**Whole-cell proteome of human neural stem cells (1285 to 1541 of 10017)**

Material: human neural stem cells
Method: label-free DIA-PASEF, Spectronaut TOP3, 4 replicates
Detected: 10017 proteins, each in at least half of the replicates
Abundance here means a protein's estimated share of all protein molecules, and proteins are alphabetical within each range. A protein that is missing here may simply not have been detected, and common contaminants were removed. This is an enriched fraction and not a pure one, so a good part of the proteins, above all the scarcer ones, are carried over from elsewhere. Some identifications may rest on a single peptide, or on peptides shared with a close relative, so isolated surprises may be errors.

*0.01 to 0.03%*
ACOT13: known location: cytoplasm and cytosol
ADAR: known location: cytoplasm and nucleus
ADD3: known location: cytoplasm and cytoskeleton
ADK: known location: nucleus and cytoplasm
AGPS: known location: peroxisome
AIP: known location: cytoplasm
AKR7A2: known location: mitochondrion and Golgi
ALDH16A1
ALOX5: known location: cytoplasm and nucleus
APBA2
ARHGEF2: known location: cytoplasm and cytoskeleton
ARID3A: known location: nucleus and cytoplasm
ARPC5L: known location: cytoplasm and cytoskeleton
ARPP19: known location: cytoplasm
ASCC3: known location: nucleus and cytoplasm
ASNS
ASPH: known location: endoplasmic reticulum and sarcoplasmic reticulum membrane
ATP2B1: known location: cell membrane and basolateral cell membrane
ATP6V1B2: known location: apical cell membrane and melanosome
BACC1: known location: nucleus
BCAS2: known location: nucleus and nucleolus
BCCIP: known location: nucleus and cytoplasm
BLTP3A: known location: late endosome
BLVRA: known location: cytoplasm and cytosol
BPHL: known location: mitochondrion
CADM1: known location: cell membrane and synapse
CARM1: known location: nucleus and cytoplasm
CASK: known location: nucleus and cytoplasm
CCDC47: known location: endoplasmic reticulum and rough endoplasmic reticulum membrane
CCDC71
CD2BP2: known location: cytoplasm and nucleus
CDC5L: known location: nucleus and cytoplasm
CLGN: known location: endoplasmic reticulum
CLNS1A: known location: cytoplasm and cytosol
CLPX: known location: mitochondrion
CMPK1: known location: nucleus and cytoplasm
CNBP: known location: nucleus and cytoplasm
COPG2: known location: cytoplasm and cytosol
COPS3: known location: cytoplasm and nucleus
COPS5: known location: cytoplasm and cytosol
COPS6: known location: nucleus and cytoplasm
COPS7B: known location: cytoplasm and nucleus
COPZ1: known location: cytoplasm and Golgi
CPNE1: known location: nucleus and cytoplasm
CPSF2: known location: nucleus
CSNK2A2: known location: nucleus and cytoplasm
CTBP1: known location: cytoplasm and nucleus
CWC15: known location: nucleus
CXCL6: known location: secreted
CYP51A1: known location: endoplasmic reticulum and microsome membrane
DAP3: known location: mitochondrion
DBNL: known location: cytoplasm and cytoskeleton
DCAF7: known location: cytoplasm and nucleus
DDI2: known location: cytoplasm and cytosol
DDRGK1: known location: endoplasmic reticulum
DDX47: known location: nucleus and nucleolus
DDX50: known location: nucleus and nucleolus
DES: known location: cytoplasm and myofibril
DIAPH1: known location: cell membrane and cell projection
DIS3: known location: cytoplasm and nucleus
DLGAP4: known location: membrane
DNAJC19: known location: mitochondrion
DNAJC8: known location: nucleus
DNM2: known location: cytoplasm and cytoskeleton
DPP3: known location: cytoplasm and cytosol
DPY30: known location: nucleus and Golgi
DSP: known location: cell junction and desmosome
DTD1: known location: nucleus and cytoplasm
DTYMK
E2F7: known location: nucleus
EDC4: known location: cytoplasm and p-body
EIF3M: known location: cytoplasm
EIF5: known location: cytoplasm
EPB41L5: known location: cytoplasm and cell junction
ERO1A: known location: endoplasmic reticulum and Golgi
EXOC4: known location: midbody and midbody ring
EXOSC2: known location: cytoplasm and nucleus
FAF1: known location: nucleus
FAH
FAM162A: known location: mitochondrion
FBXO22: known location: cytoplasm and nucleus
FUBP3: known location: nucleus
G3BP2: known location: cytoplasm and stress granule
G6PC3: known location: endoplasmic reticulum
GAR1: known location: nucleus and nucleolus
GET3: known location: cytoplasm and endoplasmic reticulum
GLUL: known location: cytoplasm and cytosol
GNAQ: known location: cell membrane and Golgi
GNG2: known location: cell membrane
GNL3: known location: nucleus and nucleolus
GSK3B: known location: cytoplasm and nucleus
GTF2F1: known location: nucleus
GTF3C5: known location: nucleus
H2AC21: known location: nucleus and chromosome
HIBADH: known location: mitochondrion
HMGN1: known location: nucleus and cytoplasm
HNRNPLL
HPF1: known location: chromosome and nucleus
HSD17B12: known location: endoplasmic reticulum
HSPA13: known location: microsome and endoplasmic reticulum
HSPA14: known location: cytoplasm and cytosol
ITGA5: known location: cell membrane and cell junction
ITGAV: known location: cell membrane and cell junction
JAGN1: known location: endoplasmic reticulum
KBTBD8: known location: cytoplasm and cytoskeleton
KIF4A: known location: nucleus and cytoplasm
KPNA4: known location: cytoplasm and nucleus
KRTCAP2: known location: endoplasmic reticulum
LAMTOR1: known location: lysosome and late endosome membrane
LAP3: known location: cytoplasm
LARP7: known location: nucleus and nucleoplasm
LIG3: known location: mitochondrion and nucleus
LONP1: known location: mitochondrion
LSM3: known location: nucleus
LUC7L
LYPLA2: known location: cytoplasm
MAGOHB: known location: nucleus
MAP1S: known location: nucleus and cytoplasm
MDN1: known location: nucleus and nucleolus
MED1: known location: nucleus
MEPCE: known location: nucleus
METAP2: known location: cytoplasm
MIB1: known location: cytoplasm and cytoskeleton
MRPL19: known location: mitochondrion
MRPL39: known location: mitochondrion
MRPL47: known location: mitochondrion
MRPS23: known location: mitochondrion
MRTO4: known location: nucleus and nucleolus
MTAP: known location: cytoplasm and nucleus
MTHFD1L: known location: mitochondrion
MXRA7: known location: membrane
MYO1B
NAA10: known location: cytoplasm and nucleus
NAA15: known location: cytoplasm and nucleus
NAGA: known location: lysosome
NANP
NANS
NCAM1: known location: cell membrane and secreted
NCBP1: known location: nucleus and cytoplasm
NCBP2: known location: nucleus and cytoplasm
NDC1: known location: nucleus and nuclear pore complex
NDUFA10: known location: mitochondrion
NDUFA13: known location: mitochondrion and nucleus
NDUFB10: known location: mitochondrion
NDUFB3: known location: mitochondrion
NECTIN2: known location: cell membrane
NHSL3
NLN: known location: mitochondrion and cytoplasm
NOP2: known location: nucleus and nucleolus
NOP58: known location: nucleus and nucleolus
NOSIP: known location: cytoplasm and nucleus
NPLOC4: known location: cytoplasm and cytosol
NT5DC1
NUP214: known location: nucleus and nuclear pore complex
NUP88: known location: nucleus and nuclear pore complex
NUSAP1: known location: cytoplasm and nucleus
OARD1: known location: nucleus and nucleoplasm
PAF1: known location: nucleus
PAK1: known location: cytoplasm and cell junction
PALM: known location: cell membrane and cell projection
PAPOLA: known location: cytoplasm and nucleus
PCYOX1: known location: lysosome
PDLIM1: known location: cytoplasm and cytoskeleton
PDLIM7: known location: cytoplasm and cytoskeleton
PDS5A: known location: nucleus
PES1: known location: nucleus and nucleolus
PFDN5: known location: nucleus and cytoplasm
PGM3
PITPNA: known location: cytoplasm and nucleus
PLAA: known location: nucleus and cytoplasm
PLPBP
POLR2A: known location: nucleus and cytoplasm
POMP: known location: cytoplasm and cytosol
PPIH: known location: nucleus and cytoplasm
PPP1R12A: known location: cytoplasm and cytoskeleton
PRKRA: known location: cytoplasm and perinuclear region
PRPF4: known location: nucleus
PRPF40A: known location: nucleus
PRPSAP2
PRR36
PSMB3: known location: cytoplasm and nucleus
PSMB6: known location: cytoplasm and nucleus
PSMD10: known location: cytoplasm and nucleus
PSMD13
PSMD5
PSME2
PSME3: known location: nucleus and cytoplasm
PSPH: known location: cytoplasm and cytosol
PTPN1: known location: endoplasmic reticulum
RAB14: known location: recycling endosome and early endosome membrane
RAB6B: known location: Golgi and endoplasmic reticulum
RAB8B: known location: cell membrane and cytoplasmic vesicle
RBM10: known location: nucleus
RPRD1A: known location: nucleus
RRBP1: known location: endoplasmic reticulum
SALL4: known location: cytoplasm and nucleus
SDAD1: known location: nucleus and nucleolus
SDC1: known location: membrane and secreted
SEC22B: known location: endoplasmic reticulum and Golgi
SELENOH
SEPTIN3: known location: cytoplasm and cytoskeleton
SHTN1: known location: perikaryon and cell projection
SMARCC2: known location: nucleus
SMC2: known location: nucleus and cytoplasm
SMU1: known location: cytoplasm and nucleus
SNX12: known location: membrane
SNX5: known location: endosome and early endosome
SORT1: known location: Golgi and endosome membrane
SOX3: known location: nucleus
SRP19: known location: cytoplasm and nucleus
SRSF4: known location: nucleus
SRSF9: known location: nucleus
SSR3: known location: endoplasmic reticulum
SSRP1: known location: nucleus and nucleolus
SUCLA2: known location: mitochondrion
SUMO2: known location: nucleus and pml body
SYNE2: known location: nucleus and sarcoplasmic reticulum membrane
TBL1XR1: known location: nucleus
TBL2
TEX9: known location: cytoplasm and cytoskeleton
TFG: known location: endoplasmic reticulum
THOC3: known location: nucleus
THYN1: known location: nucleus
TIPRL: known location: cytoplasm
TJP1: known location: cell membrane and cell junction
TM9SF2: known location: endosome membrane and Golgi
TMCO1: known location: endoplasmic reticulum and Golgi
TMED2: known location: cytoplasmic vesicle membrane and cytoplasmic vesicle
TMEM245: known location: membrane
TMEM33: known location: endoplasmic reticulum and melanosome
TNKS1BP1: known location: nucleus and cytoplasm
TNPO3: known location: nucleus and cytoplasm
TOP1: known location: nucleus and nucleolus
TRAPPC4: known location: postsynaptic cell membrane and Golgi
TRIM24: known location: nucleus and cytoplasm
TRMT112: known location: nucleus and nucleoplasm
TSFM: known location: mitochondrion
TSPAN33: known location: cell membrane and cell junction
TTC1
TTYH3: known location: cell membrane
UBE2D2
UBE2L3: known location: nucleus and cytoplasm
UBE2S
UBFD1
UBXN7: known location: nucleus
UFC1
UPF1: known location: cytoplasm and p-body
UQCRB: known location: mitochondrion
USO1: known location: cytoplasm and cytosol
USP39: known location: nucleus
VPS26A: known location: cytoplasm and endosome membrane
WDR5: known location: nucleus
XRCC1: known location: nucleus and chromosome
YIPF5: known location: endoplasmic reticulum and Golgi
YKT6: known location: cytoplasm and cytosol
ZNF219: known location: nucleus
ZYX: known location: cytoplasm and cytoskeleton